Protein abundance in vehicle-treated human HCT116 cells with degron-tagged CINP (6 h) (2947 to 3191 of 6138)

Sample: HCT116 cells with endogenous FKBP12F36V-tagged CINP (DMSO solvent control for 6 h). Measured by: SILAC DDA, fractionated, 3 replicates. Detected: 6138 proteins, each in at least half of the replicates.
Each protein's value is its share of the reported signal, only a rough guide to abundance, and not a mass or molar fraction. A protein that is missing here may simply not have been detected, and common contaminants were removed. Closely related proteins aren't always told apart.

2947. OSBPL9 [Q96SU4]; 36 ppm
2948. MGST1 [P10620]; 36 ppm
2949. POLR3A [O14802]; 36 ppm
2950. INTS14 [Q96SY0]; 36 ppm
2951. DNAJC10 [Q8IXB1]; 36 ppm
2952. NT5C [Q8TCD5]; 36 ppm
2953. KANSL1L [A0AUZ9]; 36 ppm
2954. ROCK1 [Q13464]; 36 ppm
2955. ARPC5L [Q9BPX5]; 36 ppm
2956. ZMYM4 [Q5VZL5]; 36 ppm
2957. GLB1 [P16278]; 36 ppm
2958. LDLR [P01130]; 36 ppm
2959. SAP130 [Q9H0E3]; 36 ppm
2960. MAPK3 [P27361]; 36 ppm
2961. OXLD1 [Q5BKU9]; 36 ppm
2962. FERMT2 [Q96AC1]; 36 ppm
2963. APOO [Q9BUR5]; 36 ppm
2964. NME3 [Q13232]; 36 ppm
2965. FAM169A [Q9Y6X4]; 35 ppm
2966. PRPF38A [Q8NAV1]; 35 ppm
2967. ZC3H4 [Q9UPT8]; 35 ppm
2968. RPUSD3 [Q6P087]; 35 ppm
2969. COG2 [Q14746]; 35 ppm
2970. ASCC2 [Q9H1I8]; 35 ppm
2971. TELO2 [Q9Y4R8]; 35 ppm
2972. DNAJC19 [Q96DA6]; 35 ppm
2973. COG1 [Q8WTW3]; 35 ppm
2974. GNPNAT1 [Q96EK6]; 35 ppm
2975. FAM241B [Q96D05]; 35 ppm
2976. NDRG1 [Q92597]; 35 ppm
2977. EMC2 [Q15006]; 35 ppm
2978. CARMIL1 [Q5VZK9]; 35 ppm
2979. CXADR [P78310]; 35 ppm
2980. STAG2 [Q8N3U4]; 35 ppm
2981. SCAF1 [Q9H7N4]; 35 ppm
2982. NFIC [P08651]; 35 ppm
2983. CUTC [Q9NTM9]; 35 ppm
2984. CAMK2G [Q5SWX3]; 35 ppm
2985. MPHOSPH8 [Q99549]; 35 ppm
2986. RPTOR [Q8N122]; 35 ppm
2987. MAP1LC3B/MAP1LC3B2/MAP1LC3A [Q9GZQ8]; 35 ppm
2988. UFM1 [P61960]; 35 ppm
2989. TIMMDC1 [Q9NPL8]; 35 ppm
2990. CCDC12 [Q8WUD4]; 35 ppm
2991. MICALL2 [Q8IY33]; 35 ppm
2992. MED12 [Q93074]; 35 ppm
2993. SLC25A19 [Q9HC21]; 35 ppm
2994. MECR [Q9BV79]; 35 ppm
2995. SYNGR2 [O43760]; 35 ppm
2996. METTL14 [Q9HCE5]; 35 ppm
2997. LMF1 [Q96S06]; 35 ppm
2998. BUD23 [O43709]; 35 ppm
2999. ERCC3 [P19447]; 35 ppm
3000. PTPMT1 [Q8WUK0]; 35 ppm
3001. SH2D4A [Q9H788]; 35 ppm
3002. ERCC2 [P18074]; 35 ppm
3003. REEP4 [Q9H6H4]; 35 ppm
3004. DNAJB6 [O75190]; 35 ppm
3005. LGMN [Q99538]; 35 ppm
3006. RIC8A [Q9NPQ8]; 35 ppm
3007. CTU2 [Q2VPK5]; 35 ppm
3008. EPS15 [P42566]; 35 ppm
3009. MRPL27 [Q9P0M9]; 35 ppm
3010. MAD2L1 [Q13257]; 34 ppm
3011. SIPA1 [Q96FS4]; 34 ppm
3012. LTV1 [Q96GA3]; 34 ppm
3013. MRPS33 [Q9Y291]; 34 ppm
3014. ACYP1 [P07311]; 34 ppm
3015. NUBP1 [P53384]; 34 ppm
3016. POLR2D [O15514]; 34 ppm
3017. RINT1 [Q6NUQ1]; 34 ppm
3018. YKT6 [O15498]; 34 ppm
3019. QSOX2 [Q6ZRP7]; 34 ppm
3020. CHD2 [O14647]; 34 ppm
3021. RTKN [Q9BST9]; 34 ppm
3022. DEF6 [Q9H4E7]; 34 ppm
3023. SLMAP [Q14BN4]; 34 ppm
3024. GOLGA4 [Q13439]; 34 ppm
3025. SAR1B [Q9Y6B6]; 34 ppm
3026. CDKN2AIPNL [Q96HQ2]; 34 ppm
3027. ORMDL2 [Q53FV1]; 34 ppm
3028. PRRC1 [Q96M27]; 34 ppm
3029. ARHGEF18 [Q6ZSZ5]; 34 ppm
3030. RBL2 [Q08999]; 34 ppm
3031. CSRP2 [Q16527]; 34 ppm
3032. RBFOX2/RBFOX1 [O43251]; 34 ppm
3033. ARMC9 [Q7Z3E5]; 34 ppm
3034. ADIRF [Q15847]; 34 ppm
3035. PIH1D1 [Q9NWS0]; 34 ppm
3036. LRRC8E [Q6NSJ5]; 34 ppm
3037. EGLN1 [Q9GZT9]; 34 ppm
3038. GLIPR2 [Q9H4G4]; 34 ppm
3039. AIF1L [Q9BQI0]; 34 ppm
3040. CUSTOS [Q96C57]; 34 ppm
3041. GTF2H1 [P32780]; 34 ppm
3042. CPVL [Q9H3G5]; 34 ppm
3043. INTS5 [Q6P9B9]; 34 ppm
3044. WDR70 [Q9NW82]; 33 ppm
3045. PALS2 [Q9NZW5]; 33 ppm
3046. ACY1 [Q03154]; 33 ppm
3047. PTGFRN [Q9P2B2]; 33 ppm
3048. ABI2 [Q9NYB9]; 33 ppm
3049. ARPC1B [O15143]; 33 ppm
3050. CASP7 [P55210]; 33 ppm
3051. COQ8A [Q8NI60]; 33 ppm
3052. TRIP13 [Q15645]; 33 ppm
3053. PET100 [P0DJ07]; 33 ppm
3054. PAXX [Q9BUH6]; 33 ppm
3055. DDX50 [Q9BQ39]; 33 ppm
3056. GFM2 [Q969S9]; 33 ppm
3057. TAF9 [Q16594]; 33 ppm
3058. ATG3 [Q9NT62]; 33 ppm
3059. TJP2 [Q9UDY2]; 33 ppm
3060. SNAPIN [O95295]; 33 ppm
3061. TYMS [P04818]; 33 ppm
3062. PRMT3 [O60678]; 33 ppm
3063. NDUFB5 [O43674]; 33 ppm
3064. DHPS [P49366]; 33 ppm
3065. FBXO22 [Q8NEZ5]; 33 ppm
3066. EXOC3 [O60645]; 33 ppm
3067. FMR1 [Q06787]; 33 ppm
3068. ATE1 [O95260]; 33 ppm
3069. VPS37B [Q9H9H4]; 33 ppm
3070. ANK3 [Q12955]; 33 ppm
3071. ATP5MF [P56134]; 33 ppm
3072. ERCC6L [Q2NKX8]; 33 ppm
3073. TOMM7 [Q9P0U1]; 33 ppm
3074. GNS [P15586]; 33 ppm
3075. ERBIN [Q96RT1]; 33 ppm
3076. CDK5 [Q00535]; 33 ppm
3077. CETN2 [P41208]; 33 ppm
3078. BUD31 [P41223]; 33 ppm
3079. PQBP1 [O60828]; 33 ppm
3080. SCPEP1 [Q9HB40]; 33 ppm
3081. TACC3 [Q9Y6A5]; 33 ppm
3082. KNOP1 [Q1ED39]; 33 ppm
3083. RAMAC/RAMACL [Q9BTL3]; 32 ppm
3084. C12orf57 [Q99622]; 32 ppm
3085. EHMT1 [Q9H9B1]; 32 ppm
3086. CNOT11 [Q9UKZ1]; 32 ppm
3087. ERRFI1 [Q9UJM3]; 32 ppm
3088. FLAD1 [Q8NFF5]; 32 ppm
3089. PHAX [Q9H814]; 32 ppm
3090. GUF1 [Q8N442]; 32 ppm
3091. PTRH1 [Q86Y79]; 32 ppm
3092. PPM1A [P35813]; 32 ppm
3093. BAG5 [Q9UL15]; 32 ppm
3094. SHQ1 [Q6PI26]; 32 ppm
3095. M0QYT0, RRM domain-containing protein; 32 ppm
3096. DIP2B [Q9P265]; 32 ppm
3097. STAT3 [P40763]; 32 ppm
3098. MAP2K3 [P46734]; 32 ppm
3099. CYBA [P13498]; 32 ppm
3100. RNF126 [Q9BV68]; 32 ppm
3101. STK10 [O94804]; 32 ppm
3102. ATP6AP2 [O75787]; 32 ppm
3103. EXD2 [Q9NVH0]; 32 ppm
3104. PANK4 [Q9NVE7]; 32 ppm
3105. BAG4 [O95429]; 32 ppm
3106. CARMIL2 [Q6F5E8]; 32 ppm
3107. GRPEL2 [Q8TAA5]; 32 ppm
3108. SPIN1 [Q9Y657]; 32 ppm
3109. EFL1 [Q7Z2Z2]; 32 ppm
3110. EXOSC9 [Q06265]; 32 ppm
3111. C2orf69 [Q8N8R5]; 32 ppm
3112. AKAP9 [Q99996]; 32 ppm
3113. NBEAL2 [Q6ZNJ1]; 32 ppm
3114. THYN1 [Q9P016]; 32 ppm
3115. TFB1M [Q8WVM0]; 32 ppm
3116. ARIH2 [O95376]; 32 ppm
3117. RAB3D [O95716]; 32 ppm
3118. CD33 [P20138]; 32 ppm
3119. DHRS7B [Q6IAN0]; 32 ppm
3120. ANAPC1 [Q9H1A4]; 32 ppm
3121. PNKP [Q96T60]; 32 ppm
3122. ARHGEF2 [Q92974]; 31 ppm
3123. KIN [O60870]; 31 ppm
3124. PALD1 [Q9ULE6]; 31 ppm
3125. PATL1 [Q86TB9]; 31 ppm
3126. ZNF185 [O15231]; 31 ppm
3127. DPEP1 [P16444]; 31 ppm
3128. POLR3D [P05423]; 31 ppm
3129. DCTN6 [O00399]; 31 ppm
3130. PRKD2 [Q9BZL6]; 31 ppm
3131. CALB2 [P22676]; 31 ppm
3132. PDCD2L [Q9BRP1]; 31 ppm
3133. NDUFAF3 [Q9BU61]; 31 ppm
3134. GLUL [P15104]; 31 ppm
3135. TMTC3 [Q6ZXV5]; 31 ppm
3136. CAMSAP3 [Q9P1Y5]; 31 ppm
3137. MEAK7 [Q6P9B6]; 31 ppm
3138. TMEM256 [Q8N2U0]; 31 ppm
3139. LRCH3 [Q96II8]; 31 ppm
3140. RHOF [Q9HBH0]; 31 ppm
3141. QRSL1 [Q9H0R6]; 31 ppm
3142. TRMT6 [Q9UJA5]; 31 ppm
3143. ARL2 [P36404]; 31 ppm
3144. CUL5 [Q93034]; 31 ppm
3145. MORC2 [Q9Y6X9]; 31 ppm
3146. SMYD3 [Q9H7B4]; 31 ppm
3147. GON7 [Q9BXV9]; 31 ppm
3148. NVL [O15381]; 31 ppm
3149. POFUT1 [Q9H488]; 31 ppm
3150. ABT1 [Q9ULW3]; 31 ppm
3151. ASPSCR1 [Q9BZE9]; 31 ppm
3152. BRCC3 [P46736]; 31 ppm
3153. PPHLN1 [Q8NEY8]; 31 ppm
3154. SMG8 [Q8ND04]; 30 ppm
3155. IFT27 [Q9BW83]; 30 ppm
3156. POLE [Q07864]; 30 ppm
3157. TMED5 [Q9Y3A6]; 30 ppm
3158. GINS2 [Q9Y248]; 30 ppm
3159. GSK3A [P49840]; 30 ppm
3160. MED14 [O60244]; 30 ppm
3161. RABGAP1 [Q9Y3P9]; 30 ppm
3162. MRE11 [P49959]; 30 ppm
3163. FNTA [P49354]; 30 ppm
3164. RPP38 [P78345]; 30 ppm
3165. COPS8 [Q99627]; 30 ppm
3166. THOC7 [Q6I9Y2]; 30 ppm
3167. CBR4 [Q8N4T8]; 30 ppm
3168. ARF5 [P84085]; 30 ppm
3169. GPX1 [P07203]; 30 ppm
3170. SLC35E1 [Q96K37]; 30 ppm
3171. INTS7 [Q9NVH2]; 30 ppm
3172. TMEM201 [Q5SNT2]; 30 ppm
3173. XRN1 [Q8IZH2]; 30 ppm
3174. UBE2C [O00762]; 30 ppm
3175. GYS1 [P13807]; 30 ppm
3176. POLR2L [P62875]; 30 ppm
3177. DUSP3 [P51452]; 30 ppm
3178. TPMT [P51580]; 30 ppm
3179. RAB5A [P20339]; 30 ppm
3180. MTUS1 [Q9ULD2]; 30 ppm
3181. ZC2HC1A [Q96GY0]; 30 ppm
3182. RTF1 [Q92541]; 30 ppm
3183. BPNT2 [Q9NX62]; 30 ppm
3184. AK6 [Q9Y3D8]; 30 ppm
3185. SMG1 [Q96Q15]; 30 ppm
3186. PSMG3 [Q9BT73]; 30 ppm
3187. CDKN1A [P38936]; 30 ppm
3188. TRIM65 [Q6PJ69]; 30 ppm
3189. SNX18 [Q96RF0]; 30 ppm
3190. EPB41 [P11171]; 30 ppm
3191. NDUFB3 [O43676]; 30 ppm